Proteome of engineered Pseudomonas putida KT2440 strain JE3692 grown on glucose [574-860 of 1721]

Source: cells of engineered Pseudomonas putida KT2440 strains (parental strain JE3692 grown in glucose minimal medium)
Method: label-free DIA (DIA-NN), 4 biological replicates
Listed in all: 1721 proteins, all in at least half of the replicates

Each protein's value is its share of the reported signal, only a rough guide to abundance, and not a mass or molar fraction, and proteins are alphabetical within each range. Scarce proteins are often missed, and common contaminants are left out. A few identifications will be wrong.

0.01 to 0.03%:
gene name	protein
aceA	Isocitrate lyase
acnA	Aconitate hydratase
algB	Alginate biosynthesis transcriptional regulatory protein AlgB
algT	RNA polymerase sigma factor
amgK	N-acetylmuramate/N-acetylglucosamine kinase
anr	Transcriptional regulator Anr
apeB	Probable M18 family aminopeptidase 2
arcC	Carbamate kinase
argA	Amino-acid acetyltransferase
aroC	Chorismate synthase
aruG	Arginine N-succinyltransferase
atpB	ATP synthase subunit a
bioD	ATP-dependent dethiobiotin synthetase BioD
braF	Branched-chain amino acid ABC transporter, ATP-binding protein
catA	Catechol 1,2-dioxygenase
ccoO-1	Cytochrome c oxidase, cbb3-type, subunit II
ccoO-2	Cytochrome c oxidase, cbb3-type, subunit II
ccoP-1	Cbb3-type cytochrome c oxidase subunit
ccoP-2	Cbb3-type cytochrome c oxidase subunit
cheB1	Protein-glutamate methylesterase/protein-glutamine glutaminase of group 1 operon
chev-2	Chemotaxis protein CheV
cheV-3	Chemotaxis protein CheV
cheZ	Protein phosphatase CheZ
coaBC	Phosphopantothenoylcysteine decarboxylase/phosphopantothenate--cysteine ligase
copA	Copper resistance protein A
cspD	Cold-shock protein CspD
csuC	Type 1 pili usher pathway chaperone CsuC
cysG	Siroheme synthase
dbpA	ATP-dependent RNA helicase DbpA
dcd	dCTP deaminase
ddlB	D-alanine--D-alanine ligase B
dnaA	Chromosomal replication initiator protein DnaA
dnaB	Replicative DNA helicase
dnaX	DNA polymerase III, gamma and tau subunits
dxs	1-deoxy-D-xylulose-5-phosphate synthase
eco	Ecotin
fabA	3-hydroxydecanoyl-[acyl-carrier-protein] dehydratase
fabF	3-oxoacyl-[acyl-carrier-protein] synthase 2
fadD2	Long-chain-fatty-acid--CoA ligase
flgK	Flagellar hook-associated protein FlgK
flgL	Flagellar hook-associated protein FlgL
folD2	Bifunctional protein FolD 2
folE1	GTP cyclohydrolase 1 1
fruR	Fructose transport system repressor FruR
ftsK	DNA translocase FtsK
gcvH2	Glycine cleavage system H protein 2
gcvT	Aminomethyltransferase
glgB	1,4-alpha-glucan branching enzyme GlgB
glgP	Alpha-1,4 glucan phosphorylase
gloA	Lactoylglutathione lyase
glxR	2-hydroxy-3-oxopropionate reductase
gnd	6-phosphogluconate dehydrogenase
gor	Glutathione reductase
gpsA	Glycerol-3-phosphate dehydrogenase [NAD(P)+]
greA	Transcription elongation factor GreA
gshA	Glutamate--cysteine ligase
gshB	Glutathione synthetase
hemE	Uroporphyrinogen decarboxylase
hemK	Release factor glutamine methyltransferase
hemN	Coproporphyrinogen-III oxidase
hisB	Imidazoleglycerol-phosphate dehydratase
hisH	Imidazole glycerol phosphate synthase subunit HisH
hslO	33 kDa chaperonin
hslV	ATP-dependent protease subunit HslV
ibpA	Heat-shock protein IbpA
ihfA	Integration host factor subunit alpha
infA	Translation initiation factor IF-1
iscU	Iron-sulfur cluster assembly scaffold protein IscU
ispH	4-hydroxy-3-methylbut-2-enyl diphosphate reductase
katA	Catalase
kdsA2	2-dehydro-3-deoxyphosphooctonate aldolase 2
kdsB	3-deoxy-manno-octulosonate cytidylyltransferase
lepB	Signal peptidase I
lipB	Octanoyltransferase
lpd3	Dihydrolipoyl dehydrogenase
lptA	Lipopolysaccharide export system protein LptA
lpxA	Acyl-[acyl-carrier-protein]--UDP-N-acetylglucosamine O-acyltransferase
malQ	4-alpha-glucanotransferase
map	Methionine aminopeptidase
metW	Methionine biosynthesis protein
mfd	Transcription-repair-coupling factor
minE	Cell division topological specificity factor
mnmA	tRNA-specific 2-thiouridylase MnmA
msrA	Peptide methionine sulfoxide reductase MsrA
mupP	N-acetylmuramic acid 6-phosphate phosphatase
murC	UDP-N-acetylmuramate--L-alanine ligase
murD	UDP-N-acetylmuramoylalanine--D-glutamate ligase
murE	UDP-N-acetylmuramoyl-L-alanyl-D-glutamate--2,6-diaminopimelate ligase
murF	UDP-N-acetylmuramoyl-tripeptide--D-alanyl-D-alanine ligase
murG	UDP-N-acetylglucosamine--N-acetylmuramyl-(pentapeptide) pyrophosphoryl-undecaprenol N-acetylglucosamine transferase
mutS	DNA mismatch repair protein MutS
mvaB	Hydroxymethylglutaryl-CoA lyase
nadB	L-aspartate oxidase
nagZ	Beta-hexosaminidase
nudE	ADP compound hydrolase
nuoL	NADH dehydrogenase I, L subunit
nusB	Transcription antitermination protein NusB
ohr	Organic hydroperoxide resistance protein
omlA	Outer membrane protein assembly factor BamE
panB	3-methyl-2-oxobutanoate hydroxymethyltransferase
panC	Pantothenate synthetase
parB	Probable chromosome-partitioning protein ParB
parE	DNA topoisomerase 4 subunit B
pcaD	3-oxoadipate enol-lactone hydrolase
pcnB	Poly(A) polymerase I
pdxH	Pyridoxine/pyridoxamine 5'-phosphate oxidase
pet18	Aminopyrimidine aminohydrolase
petA	Ubiquinol-cytochrome c reductase iron-sulfur subunit
phaJ1	Enoyl-CoA hydratase, R-specific
ppc	Phosphoenolpyruvate carboxylase
ppiA	Peptidyl-prolyl cis-trans isomerase
PP_0111	Sco1/SenC family protein
PP_0112	ABC transporter, periplasmic binding protein, putative
PP_0127	Thiol:disulfide interchange protein
PP_0165	GGDEF domain protein
PP_0167	Toxin secretion ATP-binding protein
PP_0183	Glutathione S-transferase family protein
PP_0188	Uroporphyrin-III C-methyltransferase, putative
PP_0294	Glycine betaine/L-proline ABC transporter, ATP-binding subunit
PP_0296	Glycine betaine/L-proline ABC transporter, periplasmic binding protein
PP_0395	Type IV piliation protein
PP_0396	UPF0229 protein PP_0396
PP_0428	HIT family protein
PP_0574	DNA-binding response regulator, LuxR family
PP_0581	3-oxoacyl-(Acyl-carrier-protein) reductase
PP_0586	Heavy metal translocating P-type ATPase
PP_0591	Adenine deaminase
PP_0596	Beta-alanine--pyruvate transaminase
PP_0640	ATPase AAA-type core domain-containing protein
PP_0759	Peptidase M48 domain-containing protein
PP_0773	OmpA family protein
PP_0852	Transcriptional regulator, Cro/CI family
PP_0855	Ancillary SecYEG translocon subunit
PP_0949	Nucleotide-binding protein PP_0949
PP_0956	Phosphatase, YrbI family
PP_0957	Arabinose 5-phosphate isomerase
PP_0998	DUF5064 domain-containing protein
PP_1068	Amino acid ABC transporter, ATP-binding protein
PP_1070	Amino acid ABC transporter, permease protein
PP_1098	ATP-binding protein, Mrp/Nbp35 family
PP_1104	AotO-related protein
PP_1131	Outer membrane lipoprotein, putative
PP_1230	DUF945 domain-containing protein
PP_1291	PhoH family protein
PP_1302	GTP cyclohydrolase 1 type 2 homolog
PP_1309	Z-ring associated protein G
PP_1314	Oxidoreductase, aldo/keto reductase family
PP_1322	Lipoprotein, putative
PP_1347	Glutathione S-transferase family protein
PP_1348	MutT/nudix family protein/thiamine-phosphate pyrophosphorylase, putative
PP_1352	Nucleotide-binding protein PP_1352
PP_1494	Response regulator/GGDEF domain protein
PP_1635	DNA-binding response regulator
PP_1658	Nucleoprotein/polynucleotide-associated enzyme
PP_1663	Dehydrogenase
PP_1720	Alcohol dehydrogenase, zinc-containing
PP_1722	ABC transporter, ATP-binding protein
PP_1756	DUF2059 domain-containing protein
PP_1790	Acylneuraminate cytidylyltransferase, putative
PP_1794	DUF4214 domain-containing protein
PP_1795	Uncharacterized protein
PP_1826	Hydrolase, isochorismatase family
PP_1838	Sulfatase N-terminal domain-containing protein
PP_1866	Phospho-2-dehydro-3-deoxyheptonate aldolase, class II
PP_1872	Aminotransferase, class I
PP_1874	Glutathione peroxidase
PP_1893	Acyl-CoA dehydrogenase, putative
PP_1895	ABC transporter, ATP-binding protein
PP_1910	Large ribosomal RNA subunit accumulation protein YceD
PP_1987	Methlytransferase, UbiE/COQ5 family
PP_2084	Putative 4-hydroxy-4-methyl-2-oxoglutarate aldolase
PP_2132	Universal stress protein
PP_2182	ProQ/FinO domain-containing protein
PP_2189	DUF883 domain-containing protein
PP_2233	Hydrolase, isochorismatase family
PP_2238	Peptidase, M24 family protein
PP_2331	Inactive transglutaminase fused to 7 transmembrane helices
PP_2355	Response regulator
PP_2370	DUF934 domain-containing protein
PP_2396	DUF4174 domain-containing protein
PP_2486	NADH-dependent flavin oxidoreductase, Oye family
PP_2488	Succinic-semialdehyde dehydrogenase, putative
PP_2536	Glutathione S-transferase family protein
PP_2867	Pyridine nucleotide-disulphide oxidoreductase family protein
PP_2933	Glutathione S-transferase family protein
PP_2947	Transcriptional regulator MvaT, P16 subunit, putative
PP_3090	OmpA domain protein
PP_3092	Type IV / VI secretion system DotU domain-containing protein
PP_3093	Type VI secretion system baseplate subunit TssK
PP_3100	Type VI secretion protein
PP_3107	DUF1795 domain-containing protein
PP_3128	Exopolysaccharide biosynthesis/transport protein, putative
PP_3145	DUF3313 domain-containing protein
PP_3166	Catechol 1,2-dioxygenase
PP_3248	Dyp-type peroxidase family protein
PP_3496	Endoribonuclease L-PSP
PP_3530	S-ureidoglycine aminohydrolase
PP_3620	Cofactor of beta-methylthiolation of ribosomal protein S12
PP_3680	OLD protein-like TOPRIM domain-containing protein
PP_3706	ATP-grasp fold RimK-type domain-containing protein
PP_3707	DUF6602 domain-containing protein
PP_3742	Glutathione S-transferase family protein
PP_3754	Beta-ketothiolase
PP_3779	Transcriptional regulator, LysR family
PP_3782	Carrier domain-containing protein
PP_3904	Uncharacterized protein
PP_3909	Uncharacterized protein
PP_3957	Choline/carnitine/betaine transporter family protein
PP_4017	JmjC domain-containing protein
PP_4054	DUF2934 domain-containing protein
PP_4198	OmpA family protein
PP_4283	Transcriptional regulator, GntR family
PP_4305	Periplasmic thiosulfate-binding protein
PP_4379	3-oxoacyl-(Acyl-carrier-protein) synthase III
PP_4517	YecA family protein
PP_4570	Aspartyl/asparaginy/proline hydroxylase domain-containing protein
PP_4588	Nitroreductase family protein
PP_4668	Transcriptional regulator, LysR family
PP_4669	OmpA family protein
PP_4760	Alcohol dehydrogenase, zinc-containing
PP_4798	Membrane-bound lytic murein transglycosylase, putative
PP_4862	Oxidoreductase, short chain dehydrogenase/reductase family
PP_4863	Branched-chain amino acid ABC transporter, ATP-binding protein
PP_4881	Iron ABC transporter, periplasmic iron-binding protein, putative
PP_4911	ABC-type transport auxiliary lipoprotein component domain-containing protein
PP_4937	Toluene tolerance protein
PP_4959	Sensory box protein/response regulator
PP_4966	Transcriptional regulator, ArsR family
PP_4969	DUF1090 domain-containing protein
PP_4975	Long-chain acyl-CoA thioester hydrolase family protein
PP_5055	Rhodanese domain protein
PP_5058	Carboxyl-terminal protease
PP_5114	Ribosomal RNA small subunit methyltransferase D
PP_5127	Ribosomal RNA large subunit methyltransferase I
PP_5153	Fumarylacetoacetate hydrolase family protein
PP_5154	Oxidoreductase, FAD-binding, putative
PP_5183	Glutamine synthetase, putative
PP_5184	Glutamine synthetase, putative
PP_5187	Thiamine triphosphatase
PP_5232	Transcriptional regulator SutA RNAP-binding domain-containing protein
PP_5234	Nitrogen regulatory protein P-II
PP_5283	Periplasmic dipeptide-binding protein, putative
PP_5304	Lipoprotein, putative
PP_5309	Transcriptional regulator, LysR family
PP_5311	Signal transduction protein
PP_5353	Tim44-like domain-containing protein
PP_5365	Cyclopropane-fatty-acyl-phospholipid synthase, putative
prfC	Peptide chain release factor 3
prpB	2-methylisocitrate lyase
pta	Phosphate acetyltransferase
purK	N5-carboxyaminoimidazole ribonucleotide synthase
purU-2	Formyltetrahydrofolate deformylase
pyrF	Orotidine 5'-phosphate decarboxylase
pyrR	Transcriptional regulator PyrR
rbfA	Ribosome-binding factor A
rhdA-2	Sulfurtransferase
ribBA-1	3,4-dihydroxy-2-butanone 4-phosphate synthase
ribD	Riboflavin biosynthesis protein RibD
rlmN	Dual-specificity RNA methyltransferase RlmN
rmd	Oxidoreductase Rmd
rpe	Ribulose-phosphate 3-epimerase
rpiA	Ribose-5-phosphate isomerase A
rpmE	Large ribosomal subunit protein bL31
rpmI	Large ribosomal subunit protein bL35
rpoN	RNA polymerase sigma-54 factor
rpoZ	DNA-directed RNA polymerase subunit omega
rsfS	Ribosomal silencing factor RsfS
selA	L-seryl-tRNA(Sec) selenium transferase
spoT	Guanosine-3',5'-bis(Diphosphate) 3'-pyrophosphohydrolase
ssb	Single-stranded DNA-binding protein
sthA	Soluble pyridine nucleotide transhydrogenase
tldD	TldD protein
tpiA	Triosephosphate isomerase
trhO	tRNA uridine(34) hydroxylase
trmA	tRNA/tmRNA (uracil-C(5))-methyltransferase
trpG	Anthranilate synthase, component II
ttg2C	Toluene tolerance ABC transporter, periplasmic substrate-binding protein
ttgC	Probable efflux pump outer membrane protein TtgC
ubiD	3-octaprenyl-4-hydroxybenzoate carboxy-lyase
ubiE	Ubiquinone/menaquinone biosynthesis C-methyltransferase UbiE
uvrD	DNA helicase
xanA	Phosphomannomutase
xenB	Xenobiotic reductase B
xpt	Xanthine phosphoribosyltransferase
ydiJ	D-2-hydroxyglutarate dehydrogenase
yidC	Membrane protein insertase YidC
zapE	Cell division protein ZapE